**Homo sapiens Fibulin-1 (FBLN1) [P23142] (entries 1 to 279 of 837)**

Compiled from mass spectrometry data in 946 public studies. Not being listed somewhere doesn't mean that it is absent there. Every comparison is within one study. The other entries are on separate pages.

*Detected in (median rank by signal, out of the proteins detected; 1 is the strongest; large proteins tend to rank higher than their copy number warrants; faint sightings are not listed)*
* pancreatic β-like cell spheroids	rank 22 of 2400 (1 study)
* intervertebral disc (Homo sapiens with Mycobacterium tuberculosis)	rank 22 of 1400 (1 study)
* infrarenal aorta	rank 34 of 2300 (1 study)
* aortic valve	rank 50 of 3800 (1 study)
* lentoid bodies	rank 88 of 8700 (1 study)
* decidua	rank 43 of 1900 (1 study)
* intervertebral disc	rank 44 of 1400 (1 study)
* pancreatic tumor	rank 87 of 5100 (4 studies, 50 to 170)
* pancreatic tumor stroma	rank 55 of 1900 (1 study)
* coronary artery smooth muscle cells	rank 98 of 3600 (2 studies, 89 to 110)
* mitral valve	rank 72 of 1900 (2 studies, 42 to 100)
* exhaled breath condensate (Homo sapiens with Mycobacterium tuberculosis)	rank 27 of 240 (1 study)
* articular cartilage	rank 110 of 3800 (2 studies, 39 to 180)
* thoracic aorta	rank 150 of 6800 (1 study)
* ovarian carcinoma	rank 120 of 4400 (1 study)
* choroid plexus organoids	rank 150 of 6300 (1 study)
* amniotic fluid	rank 80 of 1700 (2 studies, 76 to 85)
* fibroblastic foci	rank 92 of 2000 (2 studies, 41 to 140)
* cerebrospinal fluid	rank 55 of 680 (34 studies, middle half 40 to 69)
* urinary bladder	rank 120 of 3100 (2 studies, 98 to 140)
* HFFF2 cells	rank 180 of 6700 (1 study)
* 3D bone model	rank 130 of 3300 (1 study)
* left atrium	rank 170 of 5300 (1 study)
* dermis	rank 120 of 2300 (3 studies, 85 to 160)
* abdominal aorta	rank 68 of 600 (1 study)
* uterine fluid	rank 140 of 2400 (1 study)
* femoral artery	rank 180 of 3600 (1 study)
* mural thrombus	rank 130 of 1700 (1 study)
* outer annulus fibrosus	rank 120 of 1500 (1 study)
* OE19 cells	rank 180 of 3200 (1 study)
* pleura	rank 230 of 5500 (1 study)
* chorionic villi	rank 110 of 1100 (2 studies, 95 to 130)
* placenta barrier model	rank 290 of 7000 (1 study)
* drain fluid	rank 140 of 1500 (1 study)
* colon submucosa/wall	rank 200 of 3000 (1 study)
* aqueous humor	rank 100 of 740 (6 studies, 92 to 120)
* Tig120 fibroblasts	rank 220 of 3500 (1 study)
* blood outgrowth endothelial cells	rank 350 of 8300 (1 study)
* ovarian tumor	rank 330 of 7300 (3 studies, 300 to 1600)
* gastric tumor stroma	rank 160 of 1500 (1 study)
* prostate	rank 210 of 2500 (5 studies, 160 to 1700)
* pancreatic stroma	rank 190 of 2000 (1 study)
* right atrium	rank 310 of 5200 (2 studies, 230 to 400)
* bile duct	rank 230 of 2800 (2 studies, 220 to 240)
* tumor	rank 350 of 6200 (1 study)
* lung	rank 250 of 3100 (11 studies, middle half 180 to 430)
* follicular fluid	rank 140 of 980 (1 study)
* platelet-rich fibrin	rank 64 of 180 (1 study)
* glomerulus	rank 190 of 1600 (6 studies, 140 to 290)
* oral squamous cell carcinoma	rank 320 of 4600 (1 study)
* epithelium overlying fibroblastic foci	rank 240 of 2500 (1 study)
* lung tumor	rank 330 of 4700 (5 studies, 150 to 490)
* synovial membrane	rank 410 of 7000 (1 study)
* muscle-tendon tissue	rank 270 of 3000 (1 study)
* trigeminal ganglion	rank 240 of 2300 (1 study)
* annulus fibrosus	rank 50 of 100 (1 study)
* placenta	rank 200 of 1600 (3 studies, 190 to 610)
* glomeruli	rank 180 of 1200 (4 studies, 100 to 450)
* peripheral blood leukemia cells	rank 400 of 5600 (1 study)
* carotid artery	rank 180 of 1200 (2 studies, 160 to 210)
* carotid atherosclerotic plaque	rank 300 of 3000 (2 studies, 240 to 340)
* breast tumor	rank 310 of 3200 (9 studies, middle half 290 to 660)
* olfactory mucosa	rank 310 of 3300 (1 study)
* endothelial colony forming cells	rank 500 of 8300 (1 study)
* nucleus pulposus	rank 170 of 830 (1 study)
* right atrial appendage	rank 370 of 3900 (1 study)
* lung adenocarcinoma	rank 410 of 4800 (2 studies, 310 to 520)
* uterosacral ligament	rank 180 of 870 (1 study)
* medulla-derived Silk-Ovarioids	rank 150 of 580 (1 study)
* liver spheroids	rank 470 of 5900 (1 study)
* colorectal tumor	rank 390 of 4000 (5 studies, 230 to 760)
* liver endothelial cells	rank 580 of 8400 (1 study)
* medulloblastoma tumor	rank 570 of 8300 (1 study)
* vitreous humor	rank 160 of 600 (4 studies, 87 to 360)
* liver perfusate	rank 87 of 170 (1 study)
* pancreatic tumor epithelium	rank 380 of 3200 (1 study)
* exhaled breath condensate	rank 110 of 270 (1 study)
* surgical drain fluid	rank 280 of 1700 (1 study)
* oral squamous cell carcinoma tissue	rank 280 of 1700 (1 study)
* amnion	rank 310 of 2100 (1 study)
* metastatic tumor	rank 310 of 2100 (1 study)
* placental villi	rank 390 of 3200 (1 study)
* mature scar	rank 260 of 1400 (1 study)
* thrombus	rank 300 of 1800 (2 studies, 260 to 340)
* skin	rank 390 of 2900 (13 studies, middle half 200 to 670)
* nasal mucosa	rank 360 of 2400 (2 studies, 340 to 380)
* cardiac endothelial cells	rank 680 of 8400 (1 study)
* palmar fascia	rank 95 of 160 (1 study)
* blood plasma (Homo sapiens with Severe acute respiratory syndrome coronavirus 2)	rank 130 of 290 (1 study)
* NP/inner annulus fibrosus	rank 240 of 990 (1 study)
* myospheres	rank 370 of 2500 (1 study)
* blood serum	rank 140 of 360 (28 studies, middle half 130 to 160)
* pancreatic neuroendocrine neoplasm	rank 640 of 7000 (1 study)
* anus	rank 390 of 2600 (1 study)
* blood plasma	rank 140 of 340 (68 studies, middle half 130 to 150)
* stem cell-derived cardiomyocyte aggregates	rank 480 of 4000 (1 study)
* cord blood plasma	rank 95 of 150 (1 study)
* sonicate fluid	rank 340 of 1900 (2 studies, 130 to 550)
* lymph node perfusate	rank 310 of 1500 (1 study)
* urine	rank 240 of 900 (13 studies, middle half 150 to 300)
* breast	rank 390 of 2300 (6 studies, 140 to 730)
* wound fluid	rank 220 of 750 (1 study)
* metastatic pancreatic ductal adenocarcinoma tumor	rank 680 of 7000 (1 study)
* liver metastasis	rank 690 of 7000 (1 study)
* meninges	rank 440 of 2800 (2 studies, 160 to 720)
* lymph	rank 140 of 250 (1 study)
* meningioma	rank 310 of 1300 (2 studies, 210 to 420)
* left atrial appendage	rank 410 of 2200 (1 study)
* gingival fibroblasts (Homo sapiens with Human alphaherpesvirus 1)	rank 630 of 5200 (1 study)
* umbilical artery	rank 200 of 500 (1 study)
* bronchoalveolar lavage fluid (Homo sapiens with Severe acute respiratory syndrome coronavirus 2)	rank 240 of 720 (1 study)
* placental villi (Homo sapiens with Zika virus)	rank 510 of 3200 (1 study)
* melanoma	rank 700 of 6100 (2 studies, 510 to 900)
* cortex-derived Silk-Ovarioids	rank 220 of 580 (1 study)
* bile	rank 410 of 2000 (2 studies, 340 to 480)
* iPSC-derived cardioids	rank 620 of 4600 (1 study)
* medulloblastoma	rank 820 of 7700 (2 studies, 550 to 1100)
* synovial fluid	rank 190 of 400 (2 studies)
* WI-38 cells	rank 470 of 2500 (1 study)
* adrenal gland	rank 770 of 6300 (3 studies, 640 to 1300)
* head and neck squamous cell carcinoma tumor	rank 930 of 9200 (1 study)
* osteoblasts	rank 820 of 7100 (1 study)
* cerebral thrombus	rank 230 of 530 (1 study)
* Burkitt lymphoma tumor	rank 690 of 4900 (1 study)
* hESC-derived organoids	rank 830 of 7200 (1 study)
* inner annulus fibrosus	rank 310 of 970 (1 study)
* dermal fibroblasts	rank 760 of 5700 (9 studies, middle half 270 to 1400)
* iPSC-derived midbrain progenitor cells	rank 830 of 6700 (1 study)
* sural nerve	rank 310 of 920 (1 study)
* anterior lens capsule	rank 750 of 5500 (1 study)
* lung alveoli	rank 430 of 1700 (1 study)
* mammary gland	rank 320 of 950 (1 study)
* seminal vesicle	rank 450 of 1800 (1 study)
* bronchoalveolar lavage fluid	rank 450 of 1800 (5 studies, 210 to 1800)
* tumor interstitial fluid	rank 390 of 1400 (2 studies, 210 to 580)
* thyroid gland	rank 690 of 4100 (2 studies, 540 to 830)
* AsPC-1 cells	rank 540 of 2500 (1 study)
* colon	rank 720 of 4300 (8 studies, middle half 410 to 1100)
* teratoma	rank 640 of 3400 (1 study)
* paraganglioma	rank 650 of 3500 (1 study)
* Ewing sarcoma xenograft tumors (Homo sapiens with Mus musculus)	rank 830 of 5600 (1 study)
* fibroblasts (Homo sapiens with Murine respirovirus)	rank 960 of 7300 (1 study)
* endometrium	rank 710 of 4000 (1 study)
* kidney organoids	rank 710 of 3800 (2 studies, 480 to 940)
* occipital artery	rank 750 of 4200 (1 study)
* mesangial cells	rank 960 of 6800 (1 study)
* nasal secretions	rank 430 of 1400 (1 study)
* kidney tubulointerstitium	rank 970 of 6800 (1 study)
* appendix	rank 540 of 2000 (1 study)
* telencephalic organoids	rank 920 of 5900 (1 study)
* colon mucosa	rank 740 of 3700 (4 studies, 400 to 1200)
* chorionic villus	rank 310 of 680 (1 study)
* aortic endothelial cells	rank 1100 of 8600 (1 study)
* kidney perfusate	rank 220 of 310 (1 study)
* lens capsule	rank 320 of 680 (2 studies, 110 to 540)
* temporal artery	rank 830 of 4200 (1 study)
* dermal interstitial fluid	rank 460 of 1300 (1 study)
* lung fibroblasts on scaffold	rank 260 of 390 (1 study)
* hTERT RPE-1 cells	rank 1000 of 6100 (2 studies, 660 to 1400)
* fibroblasts (Homo sapiens with Human betaherpesvirus 5)	rank 1100 of 6900 (1 study)
* left ventricle	rank 950 of 5000 (5 studies, 700 to 1300)
* bone marrow stromal stem cells	rank 820 of 3700 (1 study)
* ovary	rank 830 of 3600 (2 studies, 510 to 1200)
* blood	rank 430 of 950 (3 studies, 360 to 2000)
* HFFF-TERT fibroblasts	rank 1200 of 6900 (2 studies, 490 to 1900)
* esophagus	rank 980 of 4600 (4 studies, 440 to 1400)
* inner limiting membrane	rank 380 of 670 (1 study)
* lung endothelial cells	rank 1300 of 8500 (1 study)
* arterial media	rank 380 of 670 (1 study)
* visceral adipose tissue	rank 710 of 2300 (3 studies, 430 to 870)
* subcutaneous adipose tissue	rank 830 of 3100 (4 studies, 630 to 1100)
* trophectoderm stem cells	rank 820 of 3000 (1 study)
* 786-O cells	rank 710 of 2200 (1 study)
* cardiac fibroblasts	rank 860 of 3200 (2 studies, 520 to 1200)
* craniopharyngioma	rank 930 of 3600 (1 study)
* cerebral organoids	rank 1200 of 6500 (6 studies, 220 to 2200)
* iPSC-derived endothelial cells	rank 1300 of 6700 (1 study)
* intermediate monocytes	rank 1000 of 4100 (1 study)
* gingival crevicular fluid	rank 470 of 880 (1 study)
* BJ-5ta cells	rank 1300 of 6400 (1 study)
* left ventricle myocardium	rank 840 of 2700 (2 studies, 590 to 1100)
* organotypic epidermis	rank 1400 of 6700 (1 study)
* HFFF-TERT fibroblasts (Homo sapiens with Vaccinia virus)	rank 1400 of 6900 (2 studies, 620 to 2100)
* midbrain organoids	rank 1300 of 6300 (1 study)
* fibroblasts	rank 1400 of 7000 (4 studies, 600 to 3400)
* skull	rank 1100 of 4200 (2 studies, 300 to 1900)
* hepatocyte spheroids	rank 980 of 3400 (2 studies, 960 to 1000)
* SUIT-2 cells	rank 850 of 2500 (1 study)
* cardiac organoids	rank 1200 of 5200 (2 studies, 1100 to 1400)
* brain endothelial cells	rank 1600 of 8500 (1 study)
* lymph node	rank 770 of 2000 (1 study)
* frontal lobe	rank 940 of 3000 (1 study)
* tonsil	rank 1000 of 3600 (2 studies, 1000 to 1100)
* epiretinal membrane	rank 590 of 1200 (1 study)
* HFFF-TERT fibroblasts (Homo sapiens with Human betaherpesvirus 5)	rank 1500 of 7000 (2 studies, 760 to 2200)
* meibomian gland carcinoma cells	rank 1100 of 3800 (1 study)
* skeletal muscle	rank 1000 of 3000 (7 studies, 340 to 2600)
* intestine	rank 850 of 2200 (1 study)
* synovial fibroblasts	rank 1000 of 3200 (2 studies, 170 to 1900)
* thyroid	rank 810 of 1900 (3 studies, 300 to 1300)
* Capan-2 cells	rank 910 of 2400 (1 study)
* PL45 cells	rank 930 of 2500 (1 study)
* right ventricle myocardium	rank 960 of 2600 (1 study)
* liver	rank 1300 of 4700 (20 studies, middle half 1000 to 1500)
* kidney cortex	rank 1500 of 6200 (1 study)
* ileum	rank 1100 of 3500 (1 study)
* HUVEC	rank 1500 of 6300 (4 studies, 860 to 4000)
* CFPAC-1 cells	rank 910 of 2300 (1 study)
* HPAC cells	rank 940 of 2400 (1 study)
* H9 embryonic stem cells	rank 1300 of 4600 (1 study)
* gingival crevicular fluid (Homo sapiens with microbial community)	rank 960 of 2500 (1 study)
* glioblastoma	rank 1500 of 6400 (3 studies, 750 to 4800)
* epidermis of skin equivalent	rank 1200 of 3700 (1 study)
* coronary artery endothelial cells	rank 1300 of 4800 (2 studies, 520 to 2200)
* BxPC-3 cells	rank 950 of 2400 (1 study)
* foreskin fibroblasts	rank 1400 of 5100 (2 studies, 880 to 1900)
* high-grade glioma	rank 1300 of 4600 (1 study)
* Huh7 xenograft tumor (Homo sapiens with Mus musculus)	rank 1300 of 4400 (1 study)
* tear fluid	rank 1100 of 3000 (5 studies, 880 to 1400)
* adrenal medulla	rank 1000 of 2400 (1 study)
* pancreas	rank 1400 of 4500 (5 studies, 800 to 1600)
* kidney	rank 1100 of 2900 (7 studies, 670 to 1900)
* iPSC-derived cardiomyocyte differentiation culture	rank 1400 of 4400 (1 study)
* RD cells (Homo sapiens with Enterovirus A71)	rank 1100 of 2600 (1 study)
* colorectal cancer organoids	rank 1700 of 6400 (1 study)
* ascending colon	rank 1000 of 2300 (1 study)
* RT-112 cells	rank 1100 of 2600 (2 studies, 1000 to 1200)
* heart left ventricle	rank 1400 of 4300 (4 studies, 910 to 1500)
* melanoma tumor	rank 1100 of 2700 (1 study)
* peripheral blood mononuclear cells	rank 1400 of 4100 (2 studies, 420 to 2400)
* interventricular septum	rank 1600 of 5400 (1 study)
* rectal cancer	rank 1400 of 4000 (1 study)
* exocrine pancreas parenchyma	rank 1100 of 2500 (1 study)
* myotubes	rank 1500 of 4800 (1 study)
* mesenchymal stem cells	rank 1800 of 6300 (1 study)
* HPAF-II cells	rank 1200 of 2700 (1 study)
* gastric tumor tissue immune cells	rank 910 of 1600 (1 study)
* HCA2 fibroblasts	rank 1000 of 2000 (1 study)
* gingiva	rank 860 of 1400 (1 study)
* distal colon	rank 900 of 1600 (1 study)
* BT40 cells	rank 1600 of 4600 (1 study)
* lung airway cells	rank 890 of 1500 (1 study)
* induced hepatocytes	rank 1800 of 5900 (1 study)
* alveoli	rank 870 of 1400 (1 study)
* bone marrow mesenchymal stem cells	rank 1500 of 4400 (2 studies, 740 to 2300)
* HFF-1 cells	rank 2000 of 7200 (2 studies, 1800 to 2100)
* exocrine pancreas	rank 1900 of 6700 (1 study)
* Hs 766T cells	rank 1200 of 2400 (2 studies, 1000 to 1300)
* astrocytes	rank 1800 of 5600 (1 study)
* tubulointerstitium	rank 860 of 1300 (1 study)
* heart	rank 1100 of 2000 (5 studies, 110 to 1200)
* proximal colon	rank 960 of 1600 (1 study)
* kidney tubules	rank 1700 of 5000 (1 study)
* dental pulp stem cells	rank 1600 of 4400 (1 study)
* A549-ACE2 cells (Homo sapiens with Severe acute respiratory syndrome coronavirus 2)	rank 1800 of 5200 (1 study)
* jejunal mucosa	rank 2000 of 6400 (1 study)
* skin fibroblasts	rank 1600 of 3900 (8 studies, middle half 1500 to 1800)
* skull bone marrow	rank 1700 of 4300 (1 study)
* umbilical vein endothelial cells	rank 1900 of 5900 (3 studies, 840 to 2800)
* HFFF-TERT fibroblasts (Homo sapiens with human cytomegalovirus)	rank 1900 of 5800 (1 study)
* HFF cells infected with parasites (Toxoplasma gondii with Homo sapiens)	rank 1600 of 4000 (1 study)
* gastric tumor tissue	rank 980 of 1500 (1 study)
* myocardium	rank 1400 of 2800 (1 study)
* LS1034 cells	rank 2300 of 7900 (1 study)
* mammary xenograft tumor (Homo sapiens with Mus musculus)	rank 2300 of 8100 (1 study)
* tumor pericytes	rank 1900 of 5600 (1 study)
* PEO1 cells	rank 2100 of 6300 (1 study)
* CHME3 cells	rank 1600 of 3800 (1 study)
* Merkel cell carcinoma xenograft tumor (Homo sapiens with Mus musculus)	rank 2800 of 11000 (1 study)
* kidney endothelial cells	rank 2500 of 8500 (1 study)
* ChiPS4 cells	rank 1700 of 3900 (1 study)
* RPMI 8226 cells	rank 1100 of 1600 (1 study)
* SK-MEL-28 cells	rank 2900 of 11000 (1 study)
* fibroblasts (Homo sapiens with human cytomegalovirus)	rank 2300 of 6600 (1 study)
* type 1 skeletal muscle fibers	rank 1200 of 1900 (1 study)
* iPSC-derived cardiomyocytes	rank 2200 of 6200 (5 studies, 320 to 3400)
* alveolar type 2 epithelial cells	rank 1400 of 2600 (1 study)
* type 2 skeletal muscle fibers	rank 1200 of 1900 (1 study)
* cultured adipocytes	rank 2200 of 6000 (1 study)